Hsd17b4 – Uncharacterized protein in Cavia porcellus

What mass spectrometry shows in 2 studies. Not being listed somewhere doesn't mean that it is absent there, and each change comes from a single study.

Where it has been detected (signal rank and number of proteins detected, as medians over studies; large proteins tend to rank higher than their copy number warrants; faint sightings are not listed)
• choroid | rank 410 of 6700 (1 study)
• retina | rank 520 of 6600 (1 study)
• sclera | rank 780 of 6100 (1 study)
• cochlea | rank 790 of 1300 (1 study)